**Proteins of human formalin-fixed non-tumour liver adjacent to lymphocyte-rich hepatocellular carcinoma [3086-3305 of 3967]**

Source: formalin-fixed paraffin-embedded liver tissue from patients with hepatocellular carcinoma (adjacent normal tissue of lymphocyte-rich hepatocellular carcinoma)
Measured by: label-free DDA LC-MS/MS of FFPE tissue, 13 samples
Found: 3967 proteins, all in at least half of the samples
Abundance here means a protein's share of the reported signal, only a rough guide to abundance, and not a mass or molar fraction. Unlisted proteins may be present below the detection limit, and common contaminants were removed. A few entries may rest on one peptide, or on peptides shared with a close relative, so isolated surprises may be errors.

| Rank | Gene | Accession | Protein | Share (ppm) | Seen in |
| --- | --- | --- | --- | --- | --- |
| 3086 | TNPO3 | Q9Y5L0 | Transportin-3 | 3.2 | 13/13 |
| 3087 | TYSND1 | Q2T9J0 | Peroxisomal leader peptide-processing protease | 3.2 | 11/13 |
| 3088 | RAB33B | Q9H082 | Ras-related protein Rab-33B | 3.2 | 13/13 |
| 3089 | HSPA2 | P54652 | Heat shock-related 70 kDa protein 2 | 3.1 | 13/13 |
| 3090 | RIPK1 | Q13546 | Receptor-interacting serine/threonine-protein kinase 1 | 3.1 | 11/13 |
| 3091 | CLMN | Q96JQ2 | Calmin | 3.1 | 13/13 |
| 3092 | EXOC7 | Q9UPT5 | Exocyst complex component 7 | 3.1 | 13/13 |
| 3093 | NUDT1 | P36639 | Oxidized purine nucleoside triphosphate hydrolase | 3.1 | 13/13 |
| 3094 | CPN2 | P22792 | Carboxypeptidase N subunit 2 | 3.1 | 13/13 |
| 3095 | THOC6 | Q86W42 | THO complex subunit 6 | 3.1 | 12/13 |
| 3096 | UBE3C | Q15386 | Ubiquitin-protein ligase E3C | 3.1 | 11/13 |
| 3097 | TKTL1 | P51854 | Transketolase-like protein 1 | 3.1 | 10/13 |
| 3098 | POLR1C | O15160 | DNA-directed RNA polymerases I and III subunit RPAC1 | 3.1 | 10/13 |
| 3099 | SLC25A12 | O75746 | Electrogenic aspartate/glutamate antiporter SLC25A12, mitochondrial | 3.1 | 12/13 |
| 3100 | TPD52 | P55327 | Tumor protein D52 | 3.1 | 13/13 |
| 3101 | LARP7 | Q4G0J3 | La-related protein 7 | 3.1 | 13/13 |
| 3102 | C2orf72 | A6NCS6 | Uncharacterized protein C2orf72 | 3.1 | 13/13 |
| 3103 | ENSA | O43768 | Alpha-endosulfine | 3.1 | 12/13 |
| 3104 | RAB24 | Q969Q5 | Ras-related protein Rab-24 | 3.1 | 11/13 |
| 3105 | KIF1B | O60333 | Kinesin-like protein KIF1B | 3.1 | 13/13 |
| 3106 | CD163 | Q86VB7 | Scavenger receptor cysteine-rich type 1 protein M130 | 3.1 | 13/13 |
| 3107 | AP1G2 | O75843 | AP-1 complex subunit gamma-like 2 | 3.1 | 9/13 |
| 3108 | PRP4K | Q13523 | Serine/threonine-protein kinase PRP4 homolog | 3.1 | 12/13 |
| 3109 | UBFD1 | O14562 | Ubiquitin domain-containing protein UBFD1 | 3.1 | 12/13 |
| 3110 | CYP2A13 | Q16696 | Cytochrome P450 2A13 | 3.1 | 12/13 |
| 3111 | HECTD3 | Q5T447 | E3 ubiquitin-protein ligase HECTD3 | 3.1 | 13/13 |
| 3112 | CHD6 | Q8TD26 | Chromodomain-helicase-DNA-binding protein 6 | 3.1 | 12/13 |
| 3113 | MRPL45 | Q9BRJ2 | Large ribosomal subunit protein mL45 | 3.1 | 11/13 |
| 3114 | MFF | Q9GZY8 | Mitochondrial fission factor | 3.1 | 13/13 |
| 3115 | VAC14 | Q08AM6 | Protein VAC14 homolog | 3.1 | 10/13 |
| 3116 | PTPN23 | Q9H3S7 | Tyrosine-protein phosphatase non-receptor type 23 | 3.1 | 13/13 |
| 3117 | COPS4 | Q9BT78 | COP9 signalosome complex subunit 4 | 3 | 13/13 |
| 3118 | GATB | O75879 | Glutamyl-tRNA(Gln) amidotransferase subunit B, mitochondrial | 3 | 13/13 |
| 3119 | STX12 | Q86Y82 | Syntaxin-12 | 3 | 13/13 |
| 3120 | GPLD1 | P80108 | Phosphatidylinositol-glycan-specific phospholipase D | 3 | 11/13 |
| 3121 | PRODH | O43272 | Proline dehydrogenase 1, mitochondrial | 3 | 11/13 |
| 3122 | ARX | Q96QS3 | Homeobox protein ARX | 3 | 10/13 |
| 3123 | ISCA2 | Q86U28 | Iron-sulfur cluster assembly 2 homolog, mitochondrial | 3 | 12/13 |
| 3124 | DOK3 | Q7L591 | Docking protein 3 | 3 | 13/13 |
| 3125 | ELMO1 | Q92556 | Engulfment and cell motility protein 1 | 3 | 13/13 |
| 3126 | PALM2AKAP2 | Q9Y2D5 | PALM2-AKAP2 fusion protein | 3 | 11/13 |
| 3127 | POGZ | Q7Z3K3 | Pogo transposable element with ZNF domain | 3 | 8/13 |
| 3128 | ABCB6 | Q9NP58 | ATP-binding cassette sub-family B member 6 | 3 | 12/13 |
| 3129 | EPM2AIP1 | Q7L775 | EPM2A-interacting protein 1 | 3 | 12/13 |
| 3130 | DMAC2L | Q99766 | ATP synthase subunit s, mitochondrial | 3 | 13/13 |
| 3131 | DDX42 | Q86XP3 | ATP-dependent RNA helicase DDX42 | 3 | 13/13 |
| 3132 | MRPS10 | P82664 | Small ribosomal subunit protein uS10m | 3 | 12/13 |
| 3133 | MRPS11 | P82912 | Small ribosomal subunit protein uS11m | 3 | 11/13 |
| 3134 | NECTIN2 | Q92692 | Nectin-2 | 3 | 13/13 |
| 3135 | SH3GLB2 | Q9NR46 | Endophilin-B2 | 3 | 10/13 |
| 3136 | TM9SF1 | O15321 | Transmembrane 9 superfamily member 1 | 3 | 12/13 |
| 3137 | UBXN1 | Q04323 | UBX domain-containing protein 1 | 3 | 13/13 |
| 3138 | ALOX5 | P09917 | Polyunsaturated fatty acid 5-lipoxygenase | 3 | 13/13 |
| 3139 | SGSH | P51688 | N-sulphoglucosamine sulphohydrolase | 3 | 13/13 |
| 3140 | ARL6IP4 | Q66PJ3 | ADP-ribosylation factor-like protein 6-interacting protein 4 | 3 | 10/13 |
| 3141 | CALB1 | P05937 | Calbindin | 3 | 9/13 |
| 3142 | CHN2 | P52757 | Beta-chimaerin | 3 | 12/13 |
| 3143 | ATP2B1 | P20020 | Plasma membrane calcium-transporting ATPase 1 | 3 | 11/13 |
| 3144 | DIS3 | Q9Y2L1 | Exosome complex exonuclease RRP44 | 3 | 11/13 |
| 3145 | IDH3G | P51553 | Isocitrate dehydrogenase [NAD] subunit gamma, mitochondrial | 3 | 13/13 |
| 3146 | MRPS31 | Q92665 | Small ribosomal subunit protein mS31 | 2.9 | 12/13 |
| 3147 | STK38 | Q15208 | Serine/threonine-protein kinase 38 | 2.9 | 13/13 |
| 3148 | ETNK2 | Q9NVF9 | Ethanolamine kinase 2 | 2.9 | 10/13 |
| 3149 | CYBA | P13498 | Cytochrome b-245 light chain | 2.9 | 12/13 |
| 3150 | ADGRE5 | P48960 | Adhesion G protein-coupled receptor E5 | 2.9 | 12/13 |
| 3151 | HDHD2 | Q9H0R4 | Haloacid dehalogenase-like hydrolase domain-containing protein 2 | 2.9 | 13/13 |
| 3152 | ELMOD2 | Q8IZ81 | ELMO domain-containing protein 2 | 2.9 | 9/13 |
| 3153 | MATN2 | O00339 | Matrilin-2 | 2.9 | 10/13 |
| 3154 | EPDR1 | Q9UM22 | Mammalian ependymin-related protein 1 | 2.9 | 8/13 |
| 3155 | GPKOW | Q92917 | G-patch domain and KOW motifs-containing protein | 2.9 | 12/13 |
| 3156 | GFER | P55789 | FAD-linked sulfhydryl oxidase ALR | 2.9 | 13/13 |
| 3157 | TRPT1 | Q86TN4 | tRNA 2'-phosphotransferase 1 | 2.9 | 13/13 |
| 3158 | ERLEC1 | Q96DZ1 | Endoplasmic reticulum lectin 1 | 2.9 | 12/13 |
| 3159 | GLYR1 | Q49A26 | Cytokine-like nuclear factor N-PAC | 2.9 | 13/13 |
| 3160 | FUOM | A2VDF0 | Fucose mutarotase | 2.9 | 13/13 |
| 3161 | CSTF3 | Q12996 | Cleavage stimulation factor subunit 3 | 2.9 | 11/13 |
| 3162 | SART1 | O43290 | U4/U6.U5 tri-snRNP-associated protein 1 | 2.9 | 13/13 |
| 3163 | C7 | P10643 | Complement component C7 | 2.9 | 13/13 |
| 3164 | CPB2 | Q96IY4 | Carboxypeptidase B2 | 2.9 | 13/13 |
| 3165 | PSMD4 | P55036 | 26S proteasome non-ATPase regulatory subunit 4 | 2.9 | 12/13 |
| 3166 | MYOF | Q9NZM1 | Myoferlin | 2.9 | 13/13 |
| 3167 | NELFA | Q9H3P2 | Negative elongation factor A | 2.9 | 12/13 |
| 3168 | GGCX | P38435 | Vitamin K-dependent gamma-carboxylase | 2.9 | 13/13 |
| 3169 | HLA-DMB | P28068 | HLA class II histocompatibility antigen, DM beta chain | 2.9 | 13/13 |
| 3170 | EEA1 | Q15075 | Early endosome antigen 1 | 2.9 | 7/13 |
| 3171 | SF1 | Q15637 | Splicing factor 1 | 2.9 | 13/13 |
| 3172 | SLK | Q9H2G2 | STE20-like serine/threonine-protein kinase | 2.9 | 10/13 |
| 3173 | PLSCR4 | Q9NRQ2 | Phospholipid scramblase 4 | 2.9 | 13/13 |
| 3174 | NUDT4 | Q9NZJ9 | Diphosphoinositol polyphosphate phosphohydrolase 2 | 2.9 | 12/13 |
| 3175 | CRADD | P78560 | Death domain-containing protein CRADD | 2.8 | 13/13 |
| 3176 | TFCP2 | Q12800 | Alpha-globin transcription factor CP2 | 2.8 | 11/13 |
| 3177 | TARBP2 | Q15633 | RISC-loading complex subunit TARBP2 | 2.8 | 13/13 |
| 3178 | PHF6 | Q8IWS0 | PHD finger protein 6 | 2.8 | 13/13 |
| 3179 | UEVLD | Q8IX04 | Ubiquitin-conjugating enzyme E2 variant 3 | 2.8 | 11/13 |
| 3180 | EPM2A | O95278 | Laforin | 2.8 | 10/13 |
| 3181 | GLTPD2 | A6NH11 | Glycolipid transfer protein domain-containing protein 2 | 2.8 | 11/13 |
| 3182 | MRE11 | P49959 | Double-strand break repair protein MRE11 | 2.8 | 13/13 |
| 3183 | FMO2 | Q99518 | Flavin-containing monooxygenase 2 | 2.8 | 9/13 |
| 3184 | ARSD | P51689 | Arylsulfatase D | 2.8 | 10/13 |
| 3185 | BCAP31 | P51572 | B-cell receptor-associated protein 31 | 2.8 | 12/13 |
| 3186 | GLUD2 | P49448 | Glutamate dehydrogenase 2, mitochondrial | 2.8 | 11/13 |
| 3187 | APOL1 | O14791 | Apolipoprotein L1 | 2.8 | 13/13 |
| 3188 | MTOR | P42345 | Serine/threonine-protein kinase mTOR | 2.8 | 11/13 |
| 3189 | FTSJ3 | Q8IY81 | pre-rRNA 2'-O-ribose RNA methyltransferase FTSJ3 | 2.8 | 11/13 |
| 3190 | RCSD1 | Q6JBY9 | CapZ-interacting protein | 2.8 | 13/13 |
| 3191 | ARHGEF2 | Q92974 | Rho guanine nucleotide exchange factor 2 | 2.8 | 13/13 |
| 3192 | BABAM1 | Q9NWV8 | BRISC and BRCA1-A complex member 1 | 2.8 | 13/13 |
| 3193 | ROCK2 | O75116 | Rho-associated protein kinase 2 | 2.8 | 13/13 |
| 3194 | CMA1 | P23946 | Chymase | 2.8 | 13/13 |
| 3195 | CYP1B1 | Q16678 | Cytochrome P450 1B1 | 2.8 | 13/13 |
| 3196 | SPTB | P11277 | Spectrin beta chain, erythrocytic | 2.8 | 11/13 |
| 3197 | PPOX | P50336 | Protoporphyrinogen oxidase | 2.8 | 11/13 |
| 3198 | CAPN5 | O15484 | Calpain-5 | 2.8 | 13/13 |
| 3199 | SIGIRR | Q6IA17 | Single Ig IL-1-related receptor | 2.8 | 11/13 |
| 3200 | LCMT1 | Q9UIC8 | Leucine carboxyl methyltransferase 1 | 2.8 | 13/13 |
| 3201 | DKC1 | O60832 | H/ACA ribonucleoprotein complex subunit DKC1 | 2.7 | 13/13 |
| 3202 | POLD1 | P28340 | DNA polymerase delta catalytic subunit | 2.7 | 13/13 |
| 3203 | ANGPTL3 | Q9Y5C1 | Angiopoietin-related protein 3 | 2.7 | 13/13 |
| 3204 | DNAJC8 | O75937 | DnaJ homolog subfamily C member 8 | 2.7 | 11/13 |
| 3205 | SAFB | Q15424 | Scaffold attachment factor B1 | 2.7 | 9/13 |
| 3206 | SLC25A44 | Q96H78 | Solute carrier family 25 member 44 | 2.7 | 13/13 |
| 3207 | PDPR | Q8NCN5 | Pyruvate dehydrogenase phosphatase regulatory subunit, mitochondrial | 2.7 | 13/13 |
| 3208 | DCUN1D4 | Q92564 | DCN1-like protein 4 | 2.7 | 13/13 |
| 3209 | GNAO1 | P09471 | Guanine nucleotide-binding protein G(o) subunit alpha | 2.7 | 12/13 |
| 3210 | COMMD7 | Q86VX2 | COMM domain-containing protein 7 | 2.7 | 10/13 |
| 3211 | IGFBP1 | P08833 | Insulin-like growth factor-binding protein 1 | 2.7 | 11/13 |
| 3212 | TARBP1 | Q13395 | tRNA (guanosine(18)-2'-O)-methyltransferase TARBP1 | 2.7 | 12/13 |
| 3213 | AGTRAP | Q6RW13 | Type-1 angiotensin II receptor-associated protein | 2.7 | 10/13 |
| 3214 | DAZAP1 | Q96EP5 | DAZ-associated protein 1 | 2.7 | 13/13 |
| 3215 | MARK2 | Q7KZI7 | Serine/threonine-protein kinase MARK2 | 2.7 | 10/13 |
| 3216 | MAPK14 | Q16539 | Mitogen-activated protein kinase 14 | 2.7 | 10/13 |
| 3217 | IGFALS | P35858 | Insulin-like growth factor-binding protein complex acid labile subunit | 2.7 | 12/13 |
| 3218 | GIPC2 | Q8TF65 | PDZ domain-containing protein GIPC2 | 2.7 | 13/13 |
| 3219 | GUK1 | Q16774 | Guanylate kinase | 2.6 | 13/13 |
| 3220 | PCID2 | Q5JVF3 | PCI domain-containing protein 2 | 2.6 | 12/13 |
| 3221 | MRPS14 | O60783 | Small ribosomal subunit protein uS14m | 2.6 | 13/13 |
| 3222 | SOWAHC | Q53LP3 | Ankyrin repeat domain-containing protein SOWAHC | 2.6 | 13/13 |
| 3223 | PPP2R5E | Q16537 | Serine/threonine-protein phosphatase 2A 56 kDa regulatory subunit epsilon isoform | 2.6 | 13/13 |
| 3224 | ITGAV | P06756 | Integrin alpha-V | 2.6 | 13/13 |
| 3225 | FXR2 | P51116 | RNA-binding protein FXR2 | 2.6 | 13/13 |
| 3226 | LMOD1 | P29536 | Leiomodin-1 | 2.6 | 13/13 |
| 3227 | SUGCT | Q9HAC7 | Succinyl-CoA:glutarate CoA-transferase | 2.6 | 10/13 |
| 3228 | MRPL33 | O75394 | Large ribosomal subunit protein bL33m | 2.6 | 11/13 |
| 3229 | PPIP5K1 | Q6PFW1 | Inositol hexakisphosphate and diphosphoinositol-pentakisphosphate kinase 1 | 2.6 | 11/13 |
| 3230 | TXNL4A | P83876 | Thioredoxin-like protein 4A | 2.6 | 7/13 |
| 3231 | ERGIC2 | Q96RQ1 | Endoplasmic reticulum-Golgi intermediate compartment protein 2 | 2.6 | 13/13 |
| 3232 | MOCOS | Q96EN8 | Molybdenum cofactor sulfurase | 2.6 | 11/13 |
| 3233 | SLCO2B1 | O94956 | Solute carrier organic anion transporter family member 2B1 | 2.6 | 10/13 |
| 3234 | TXLNA | P40222 | Alpha-taxilin | 2.6 | 13/13 |
| 3235 | MTSS1 | O43312 | Protein MTSS 1 | 2.6 | 13/13 |
| 3236 | SQLE | Q14534 | Squalene monooxygenase | 2.6 | 13/13 |
| 3237 | CASK | O14936 | Peripheral plasma membrane protein CASK | 2.6 | 9/13 |
| 3238 | CGGBP1 | Q9UFW8 | CGG triplet repeat-binding protein 1 | 2.6 | 12/13 |
| 3239 | AGPAT5 | Q9NUQ2 | 1-acyl-sn-glycerol-3-phosphate acyltransferase epsilon | 2.6 | 7/13 |
| 3240 | FAAH | O00519 | Fatty-acid amide hydrolase 1 | 2.6 | 13/13 |
| 3241 | PAK1 | Q13153 | Serine/threonine-protein kinase PAK 1 | 2.6 | 12/13 |
| 3242 | INPP5D | Q92835 | Phosphatidylinositol 3,4,5-trisphosphate 5-phosphatase 1 | 2.6 | 13/13 |
| 3243 | TRIOBP | Q9H2D6 | TRIO and F-actin-binding protein | 2.6 | 11/13 |
| 3244 | NAA25 | Q14CX7 | N-alpha-acetyltransferase 25, NatB auxiliary subunit | 2.6 | 13/13 |
| 3245 | FKBP15 | Q5T1M5 | FK506-binding protein 15 | 2.5 | 7/13 |
| 3246 | LILRB1 | Q8NHL6 | Leukocyte immunoglobulin-like receptor subfamily B member 1 | 2.5 | 9/13 |
| 3247 | HIKESHI | Q53FT3 | Protein Hikeshi | 2.5 | 12/13 |
| 3248 | CAMSAP3 | Q9P1Y5 | Calmodulin-regulated spectrin-associated protein 3 | 2.5 | 12/13 |
| 3249 | RFC2 | P35250 | Replication factor C subunit 2 | 2.5 | 10/13 |
| 3250 | RANBP3 | Q9H6Z4 | Ran-binding protein 3 | 2.5 | 10/13 |
| 3251 | ARRB2 | P32121 | Beta-arrestin-2 | 2.5 | 13/13 |
| 3252 | SMARCC2 | Q8TAQ2 | SWI/SNF complex subunit SMARCC2 | 2.5 | 12/13 |
| 3253 | CHLSN | Q9BRJ6 | Protein cholesin | 2.5 | 11/13 |
| 3254 | OGT | O15294 | UDP-N-acetylglucosamine--peptide N-acetylglucosaminyltransferase 110 kDa subunit | 2.5 | 13/13 |
| 3255 | CIAPIN1 | Q6FI81 | Anamorsin | 2.5 | 13/13 |
| 3256 | SP100 | P23497 | Nuclear autoantigen Sp-100 | 2.5 | 13/13 |
| 3257 | NXN | Q6DKJ4 | Nucleoredoxin | 2.5 | 13/13 |
| 3258 | AAMDC | Q9H7C9 | Mth938 domain-containing protein | 2.5 | 8/13 |
| 3259 | SCAMP3 | O14828 | Secretory carrier-associated membrane protein 3 | 2.5 | 13/13 |
| 3260 | TMX2 | Q9Y320 | Thioredoxin-related transmembrane protein 2 | 2.5 | 13/13 |
| 3261 | LZTFL1 | Q9NQ48 | Leucine zipper transcription factor-like protein 1 | 2.5 | 13/13 |
| 3262 | FCGR1A | P12314 | High affinity immunoglobulin gamma Fc receptor I | 2.5 | 11/13 |
| 3263 | ZNRD2 | O60232 | Protein ZNRD2 | 2.5 | 13/13 |
| 3264 | GLIPR2 | Q9H4G4 | Golgi-associated plant pathogenesis-related protein 1 | 2.5 | 11/13 |
| 3265 | SPCS1 | Q9Y6A9 | Signal peptidase complex subunit 1 | 2.5 | 11/13 |
| 3266 | PRKACB | P22694 | cAMP-dependent protein kinase catalytic subunit beta | 2.5 | 13/13 |
| 3267 | NQO1 | P15559 | NAD(P)H dehydrogenase [quinone] 1 | 2.5 | 12/13 |
| 3268 | TSG101 | Q99816 | Tumor susceptibility gene 101 protein | 2.5 | 13/13 |
| 3269 | PPIC | P45877 | Peptidyl-prolyl cis-trans isomerase C | 2.5 | 12/13 |
| 3270 | TOMM22 | Q9NS69 | Mitochondrial import receptor subunit TOM22 homolog | 2.5 | 13/13 |
| 3271 | APOH | P02749 | Beta-2-glycoprotein 1 | 2.5 | 11/13 |
| 3272 | RPTOR | Q8N122 | Regulatory-associated protein of mTOR | 2.4 | 9/13 |
| 3273 | TMED8 | Q6PL24 | Protein TMED8 | 2.4 | 9/13 |
| 3274 | SMOC1 | Q9H4F8 | SPARC-related modular calcium-binding protein 1 | 2.4 | 11/13 |
| 3275 | MAN2A1 | Q16706 | Alpha-mannosidase 2 | 2.4 | 13/13 |
| 3276 | CD93 | Q9NPY3 | Complement component C1q receptor | 2.4 | 10/13 |
| 3277 | SLC27A4 | Q6P1M0 | Long-chain fatty acid transport protein 4 | 2.4 | 12/13 |
| 3278 | PSIP1 | O75475 | PC4 and SFRS1-interacting protein | 2.4 | 13/13 |
| 3279 | DYNC1I2 | Q13409 | Cytoplasmic dynein 1 intermediate chain 2 | 2.4 | 13/13 |
| 3280 | EGLN1 | Q9GZT9 | Egl nine homolog 1 | 2.4 | 13/13 |
| 3281 | SUMO1P1 | G2XKQ0 | Small ubiquitin-related modifier 5 | 2.4 | 13/13 |
| 3282 | ASPSCR1 | Q9BZE9 | Tether containing UBX domain for GLUT4 | 2.4 | 12/13 |
| 3283 | MTARC1 | Q5VT66 | Mitochondrial amidoxime-reducing component 1 | 2.4 | 13/13 |
| 3284 | IGF2BP2 | Q9Y6M1 | Insulin-like growth factor 2 mRNA-binding protein 2 | 2.4 | 13/13 |
| 3285 | CYP7B1 | O75881 | Cytochrome P450 7B1 | 2.4 | 12/13 |
| 3286 | PXDN | Q92626 | Peroxidasin homolog | 2.4 | 13/13 |
| 3287 | DNAJC9 | Q8WXX5 | DnaJ homolog subfamily C member 9 | 2.4 | 13/13 |
| 3288 | NOB1 | Q9ULX3 | RNA-binding protein NOB1 | 2.4 | 12/13 |
| 3289 | ADPGK | Q9BRR6 | ADP-dependent glucokinase | 2.4 | 13/13 |
| 3290 | MAPK10 | P53779 | Mitogen-activated protein kinase 10 | 2.3 | 9/13 |
| 3291 | ERMP1 | Q7Z2K6 | Endoplasmic reticulum metallopeptidase 1 | 2.3 | 13/13 |
| 3292 | ARHGEF6 | Q15052 | Rho guanine nucleotide exchange factor 6 | 2.3 | 9/13 |
| 3293 | NUP210 | Q8TEM1 | Nuclear pore membrane glycoprotein 210 | 2.3 | 11/13 |
| 3294 | DDO | Q99489 | D-aspartate oxidase | 2.3 | 11/13 |
| 3295 | DYNLRB2 | Q8TF09 | Dynein light chain roadblock-type 2 | 2.3 | 13/13 |
| 3296 | NUFIP2 | Q7Z417 | FMR1-interacting protein NUFIP2 | 2.3 | 13/13 |
| 3297 | WBP11 | Q9Y2W2 | WW domain-binding protein 11 | 2.3 | 10/13 |
| 3298 | NFYB | P25208 | Nuclear transcription factor Y subunit beta | 2.3 | 11/13 |
| 3299 | PARP14 | Q460N5 | Protein mono-ADP-ribosyltransferase PARP14 | 2.3 | 11/13 |
| 3300 | NUP88 | Q99567 | Nuclear pore complex protein Nup88 | 2.3 | 12/13 |
| 3301 | BOLA2 | Q9H3K6 | BolA-like protein 2 | 2.3 | 13/13 |
| 3302 | NUDCD1 | Q96RS6 | NudC domain-containing protein 1 | 2.3 | 13/13 |
| 3303 | DCUN1D1 | Q96GG9 | DCN1-like protein 1 | 2.3 | 13/13 |
| 3304 | ERAP2 | Q6P179 | Endoplasmic reticulum aminopeptidase 2 | 2.3 | 11/13 |
| 3305 | YLPM1 | P49750 | YLP motif-containing protein 1 | 2.3 | 12/13 |